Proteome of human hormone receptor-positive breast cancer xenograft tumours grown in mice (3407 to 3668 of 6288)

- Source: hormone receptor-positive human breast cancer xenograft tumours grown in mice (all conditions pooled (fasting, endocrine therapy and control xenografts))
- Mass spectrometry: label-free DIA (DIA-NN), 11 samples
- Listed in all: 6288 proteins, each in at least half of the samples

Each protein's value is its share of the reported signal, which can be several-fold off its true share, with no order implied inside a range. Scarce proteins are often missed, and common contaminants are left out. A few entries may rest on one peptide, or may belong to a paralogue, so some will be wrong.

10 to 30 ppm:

| gene | protein |
| --- | --- |
| AAAS | Aladin |
| AATF | Protein AATF |
| ABCF3 | ATP-binding cassette sub-family F member 3 |
| ACBD3 | Golgi resident protein GCP60 |
| ACSF2 | Medium-chain acyl-CoA ligase ACSF2, mitochondrial |
| ACTR1A | Alpha-centractin |
| ADGRL2 | Adhesion G protein-coupled receptor L2 |
| ADSL | Adenylosuccinate lyase |
| AFDN | Afadin |
| AKAP9 | A-kinase anchor protein 9 |
| AKR1B10 | Aldo-keto reductase family 1 member B10 |
| AKT1S1 | Proline-rich AKT1 substrate 1 |
| AMFR | E3 ubiquitin-protein ligase AMFR |
| ANKLE2 | Ankyrin repeat and LEM domain-containing protein 2 |
| ANKMY2 | Ankyrin repeat and MYND domain-containing protein 2 |
| ANPEP | Aminopeptidase N |
| APPL1 | DCC-interacting protein 13-alpha |
| ARHGAP35 | Rho GTPase-activating protein 35 |
| ARHGEF17 | Rho guanine nucleotide exchange factor 17 |
| ARL1 | ADP-ribosylation factor-like protein 1 |
| ARMCX3 | Armadillo repeat-containing X-linked protein 3 |
| ARPIN | Arpin |
| ASCC2 | Activating signal cointegrator 1 complex subunit 2 |
| ASRGL1 | Isoaspartyl peptidase/L-asparaginase |
| ATF7IP | Activating transcription factor 7-interacting protein 1 |
| ATG3 | Ubiquitin-like-conjugating enzyme ATG3 |
| ATP5MC1/ATP5MC3/ATP5MC2 | ATP synthase F(0) complex subunit C1, mitochondrial |
| ATP6V1G1 | V-type proton ATPase subunit G 1 |
| ATXN2 | Ataxin-2 |
| ATXN7L3B | Ataxin-7-like protein 3B |
| AVL9 | Late secretory pathway protein AVL9 homolog |
| BBLN | Bublin coiled-coil protein |
| BLOC1S1 | Biogenesis of lysosome-related organelles complex 1 subunit 1 |
| BNIP1 | Vesicle transport protein SEC20 |
| BRCC3 | Lys-63-specific deubiquitinase BRCC36 |
| BRD4 | Bromodomain-containing protein 4 |
| BRIP1 | Fanconi anemia group J protein |
| BROX | BRO1 domain-containing protein BROX |
| C9orf78 | Splicing factor C9orf78 |
| CASK | Peripheral plasma membrane protein CASK |
| CAV1 | Caveolin-1 |
| CCDC12 | Coiled-coil domain-containing protein 12 |
| CCDC97 | Coiled-coil domain-containing protein 97 |
| CD2AP | CD2-associated protein |
| CD47 | Leukocyte surface antigen CD47 |
| CDK9 | Cyclin-dependent kinase 9 |
| CDYL | Chromodomain Y-like protein |
| CELF2/CELF1 | CUGBP Elav-like family member 2 |
| CELSR2 | Cadherin EGF LAG seven-pass G-type receptor 2 |
| CEP170B | Centrosomal protein of 170 kDa protein B |
| CHCHD6 | MICOS complex subunit MIC25 |
| CHMP6 | Charged multivesicular body protein 6 |
| CIP2A | Protein CIP2A |
| CLN6 | Ceroid-lipofuscinosis neuronal protein 6 |
| CLPB | Mitochondrial disaggregase |
| CNN1 | Calponin-1 |
| COG1 | Conserved oligomeric Golgi complex subunit 1 |
| COL4A2 | Collagen alpha-2(IV) chain |
| COL5A2 | Collagen alpha-2(V) chain |
| COMMD1 | COMM domain-containing protein 1 |
| COQ6 | Ubiquinone biosynthesis monooxygenase COQ6, mitochondrial |
| CTDSPL2 | CTD small phosphatase-like protein 2 |
| CTNNBL1 | Beta-catenin-like protein 1 |
| DAGLB | Diacylglycerol lipase-beta |
| DBT | Lipoamide acyltransferase component of branched-chain alpha-keto acid dehydrogenase complex, mitochondrial |
| DCAF8 | DDB1- and CUL4-associated factor 8 |
| DDB2 | DNA damage-binding protein 2 |
| DDX60 | Probable ATP-dependent RNA helicase DDX60 |
| DEPTOR | DEP domain-containing mTOR-interacting protein |
| DHX29 | ATP-dependent RNA helicase DHX29 |
| DHX38 | Pre-mRNA-splicing factor ATP-dependent RNA helicase PRP16 |
| DNAJC10 | DnaJ homolog subfamily C member 10 |
| DNM1 | Dynamin-1 |
| DNTTIP2 | Deoxynucleotidyltransferase terminal-interacting protein 2 |
| DOCK2 | Dedicator of cytokinesis protein 2 |
| DPF2 | Zinc finger protein ubi-d4 |
| ECPAS | Proteasome adapter and scaffold protein ECM29 |
| EHHADH | Peroxisomal bifunctional enzyme |
| EI24 | Etoposide-induced protein 2.4 homolog |
| EIF2B4 | Translation initiation factor eIF2B subunit delta |
| ELP2 | Elongator complex protein 2 |
| EMG1 | Ribosomal RNA small subunit methyltransferase NEP1 |
| ENTPD2 | Ectonucleoside triphosphate diphosphohydrolase 2 |
| EPM2AIP1 | EPM2A-interacting protein 1 |
| ERC1 | ELKS/Rab6-interacting/CAST family member 1 |
| EXOC2 | Exocyst complex component 2 |
| EXOC4 | Exocyst complex component 4 |
| EXOC8 | Exocyst complex component 8 |
| FAM120B | Constitutive coactivator of peroxisome proliferator-activated receptor gamma |
| FAM168A | Protein FAM168A |
| FAM98A | Protein FAM98A |
| FDXACB1 | Ferredoxin-fold anticodon-binding domain-containing protein 1 |
| FILIP1L | Filamin A-interacting protein 1-like |
| FYCO1 | FYVE and coiled-coil domain-containing protein 1 |
| FYTTD1 | UAP56-interacting factor |
| GET4 | Golgi to ER traffic protein 4 homolog |
| GINS3 | DNA replication complex GINS protein PSF3 |
| GINS4 | DNA replication complex GINS protein SLD5 |
| GMPPA | Mannose-1-phosphate guanylyltransferase regulatory subunit alpha |
| GOLGA1 | Golgin subfamily A member 1 |
| GOLGA4 | Golgin subfamily A member 4 |
| GPAA1 | GPI-anchor transamidase component GPAA1 |
| GPD1 | Glycerol-3-phosphate dehydrogenase [NAD(+)], cytoplasmic |
| GPKOW | G-patch domain and KOW motifs-containing protein |
| GRHL2 | Grainyhead-like protein 2 homolog |
| GSK3A/GSK3B | Glycogen synthase kinase-3 alpha |
| GTF3C4 | General transcription factor 3C polypeptide 4 |
| HDAC10 | Polyamine deacetylase HDAC10 |
| HDAC2 | Histone deacetylase 2 |
| HECTD3 | E3 ubiquitin-protein ligase HECTD3 |
| HELLS | Lymphoid-specific helicase |
| HIP1R | Huntingtin-interacting protein 1-related protein |
| HLA-B/HLA-A/HLA-E | HLA class I histocompatibility antigen, B alpha chain |
| HLTF | Helicase-like transcription factor |
| HOOK3 | Protein Hook homolog 3 |
| HPF1 | Histone PARylation factor 1 |
| IFI30 | Gamma-interferon-inducible lysosomal thiol reductase |
| IFT22 | Intraflagellar transport protein 22 homolog |
| INTS12 | Integrator complex subunit 12 |
| INTS3 | Integrator complex subunit 3 |
| IREB2 | Iron-responsive element-binding protein 2 |
| ITIH3 | Inter-alpha-trypsin inhibitor heavy chain H3 |
| JUN/JUND | Transcription factor Jun |
| KIF13B | Kinesin-like protein KIF13B |
| KIF22 | Kinesin-like protein KIF22 |
| LAS1L | Ribosomal biogenesis protein LAS1L |
| LHPP | Phospholysine phosphohistidine inorganic pyrophosphate phosphatase |
| LIG3 | DNA ligase 3 |
| LNPEP | Leucyl-cystinyl aminopeptidase |
| MACO1 | Macoilin |
| MAPKAPK2 | MAP kinase-activated protein kinase 2 |
| MARK2 | Serine/threonine-protein kinase MARK2 |
| MB | Myoglobin |
| MDK | Midkine |
| METTL2B | tRNA N(3)-cytidine methyltransferase METTL2B |
| MICOS13 | MICOS complex subunit MIC13 |
| MIX23 | Protein MIX23 |
| MMTAG2 | Multiple myeloma tumor-associated protein 2 |
| MOV10 | Helicase MOV-10 |
| MPHOSPH10 | U3 small nucleolar ribonucleoprotein protein MPP10 |
| MRPL16 | Large ribosomal subunit protein uL16m |
| MRPL28 | Large ribosomal subunit protein bL28m |
| MRPL39 | Large ribosomal subunit protein mL39 |
| MSI2 | RNA-binding protein Musashi homolog 2 |
| MSRA | Mitochondrial peptide methionine sulfoxide reductase |
| MTARC1/MTARC2 | Mitochondrial amidoxime-reducing component 1 |
| MTIF2 | Translation initiation factor IF-2, mitochondrial |
| MTX1 | Metaxin-1 |
| MVK | Mevalonate kinase |
| MYO5A | Unconventional myosin-Va |
| N4BP3 | NEDD4-binding protein 3 |
| NAA20 | N-alpha-acetyltransferase 20 |
| NAA25 | N-alpha-acetyltransferase 25, NatB auxiliary subunit |
| NAE1 | NEDD8-activating enzyme E1 regulatory subunit |
| NCBP3 | Nuclear cap-binding protein subunit 3 |
| NCEH1 | Neutral cholesterol ester hydrolase 1 |
| NELFCD | Negative elongation factor C/D |
| NEMP1 | Nuclear envelope integral membrane protein 1 |
| NHLRC2 | NHL repeat-containing protein 2 |
| NID1 | Nidogen-1 |
| NOC3L | Nucleolar complex protein 3 homolog |
| NOC4L | Nucleolar complex protein 4 homolog |
| NTMT1 | N-terminal Xaa-Pro-Lys N-methyltransferase 1 |
| NUP133 | Nuclear pore complex protein Nup133 |
| NUP85 | Nuclear pore complex protein Nup85 |
| ODR4 | Protein odr-4 homolog |
| OSBPL9 | Oxysterol-binding protein-related protein 9 |
| PAAF1 | Proteasomal ATPase-associated factor 1 |
| PARN | Poly(A)-specific ribonuclease PARN |
| PCCA | Propionyl-CoA carboxylase alpha chain, mitochondrial |
| PCTP | Phosphatidylcholine transfer protein |
| PDRG1 | p53 and DNA damage-regulated protein 1 |
| PELO | Protein pelota homolog |
| PIGS | GPI-anchor transamidase component PIGS |
| PLCG2/PIK3R1 | 1-phosphatidylinositol 4,5-bisphosphate phosphodiesterase gamma-2 |
| PLEKHA3 | Pleckstrin homology domain-containing family A member 3 |
| POFUT1 | GDP-fucose protein O-fucosyltransferase 1 |
| POLR1A | DNA-directed RNA polymerase I subunit RPA1 |
| POLR3A | DNA-directed RNA polymerase III subunit RPC1 |
| PON2 | Serum paraoxonase/arylesterase 2 |
| PPIL2 | RING-type E3 ubiquitin-protein ligase PPIL2 |
| PPIL3 | Peptidyl-prolyl cis-trans isomerase-like 3 |
| PPM1H | Protein phosphatase 1H |
| PPP1R10 | Serine/threonine-protein phosphatase 1 regulatory subunit 10 |
| PPP3R1 | Calcineurin subunit B type 1 |
| PPP4R3B/PPP4R3A | Serine/threonine-protein phosphatase 4 regulatory subunit 3B |
| PPP6R1 | Serine/threonine-protein phosphatase 6 regulatory subunit 1 |
| PTGR2 | Prostaglandin reductase 2 |
| PTP4A1 | Protein tyrosine phosphatase type IVA 1 |
| PYROXD2 | Pyridine nucleotide-disulfide oxidoreductase domain-containing protein 2 |
| QPRT | Nicotinate-nucleotide pyrophosphorylase [carboxylating] |
| QTRT1 | Queuine tRNA-ribosyltransferase catalytic subunit 1 |
| RAB3GAP2 | Rab3 GTPase-activating protein non-catalytic subunit |
| RABEP1 | Rab GTPase-binding effector protein 1 |
| RABEPK | Rab9 effector protein with kelch motifs |
| RAF1/ARAF | RAF proto-oncogene serine/threonine-protein kinase |
| RASA1 | Ras GTPase-activating protein 1 |
| RB1 | Retinoblastoma-associated protein |
| RBKS | Ribokinase |
| RBM34 | RNA-binding protein 34 |
| RBM38 | RNA-binding protein 38 |
| RBM47 | RNA-binding protein 47 |
| RBM5 | RNA-binding protein 5 |
| RIPK2 | Receptor-interacting serine/threonine-protein kinase 2 |
| RNASEH1 | Ribonuclease H1 |
| RPRD2 | Regulation of nuclear pre-mRNA domain-containing protein 2 |
| RPS6KA1 | Ribosomal protein S6 kinase alpha-1 |
| RRM2B | Ribonucleoside-diphosphate reductase subunit M2 B |
| RTN4 | Reticulon-4 |
| S100A2 | Protein S100-A2 |
| SAP130 | Histone deacetylase complex subunit SAP130 |
| SAPCD2 | Suppressor APC domain-containing protein 2 |
| SCARB2 | Lysosome membrane protein 2 |
| SDSL | Serine dehydratase-like |
| SEC11A | Signal peptidase complex catalytic subunit SEC11A |
| SEC63 | Translocation protein SEC63 homolog |
| SEL1L | Protein sel-1 homolog 1 |
| SEM1 | 26S proteasome complex subunit SEM1 |
| SEPTIN10 | Septin-10 |
| SFSWAP | Splicing factor, suppressor of white-apricot homolog |
| SLC12A9 | Solute carrier family 12 member 9 |
| SLC4A1AP | Kanadaptin |
| SLC7A2 | Cationic amino acid transporter 2 |
| SP3 | Transcription factor Sp3 |
| SPATS2 | Spermatogenesis-associated serine-rich protein 2 |
| SPATS2L | SPATS2-like protein |
| SPECC1L | Cytospin-A |
| STX18 | Syntaxin-18 |
| SWAP70 | Switch-associated protein 70 |
| TBX2 | T-box transcription factor TBX2 |
| TERF2IP | Telomeric repeat-binding factor 2-interacting protein 1 |
| TIMP1 | Metalloproteinase inhibitor 1 |
| TMA7 | Translation machinery-associated protein 7 |
| TMEM30A | Cell cycle control protein 50A |
| TOM1L2 | TOM1-like protein 2 |
| TOMM7 | Mitochondrial import receptor subunit TOM7 homolog |
| TOR1AIP2 | Torsin-1A-interacting protein 2 |
| TOX4 | TOX high mobility group box family member 4 |
| TP53BP2/PPP1R13B | Apoptosis-stimulating of p53 protein 2 |
| TPBG | Trophoblast glycoprotein |
| TRAFD1 | TRAF-type zinc finger domain-containing protein 1 |
| TRMT1L | tRNA (guanine(27)-N(2))-dimethyltransferase |
| TSPOAP1 | Peripheral-type benzodiazepine receptor-associated protein 1 |
| TSPYL1 | Testis-specific Y-encoded-like protein 1 |
| UBA3 | NEDD8-activating enzyme E1 catalytic subunit |
| UBE2R2 | Ubiquitin-conjugating enzyme E2 R2 |
| UBE2S | Ubiquitin-conjugating enzyme E2 S |
| UNC119B | Protein unc-119 homolog B |
| UPF2 | Regulator of nonsense transcripts 2 |
| UROD | Uroporphyrinogen decarboxylase |
| USE1 | Vesicle transport protein USE1 |
| VCPIP1 | Deubiquitinating protein VCPIP1 |
| VPS33A | Vacuolar protein sorting-associated protein 33A |
| VPS53 | Vacuolar protein sorting-associated protein 53 homolog |
| WASHC2A | WASH complex subunit 2A |
| WDR37 | WD repeat-containing protein 37 |
| WDR46 | WD repeat-containing protein 46 |
| YTHDF2 | YTH domain-containing family protein 2 |
| ZBTB7B | Zinc finger and BTB domain-containing protein 7B |
| ZC2HC1A | Zinc finger C2HC domain-containing protein 1A |
| ZDHHC5 | Palmitoyltransferase ZDHHC5 |
| ZNF512B | Zinc finger protein 512B |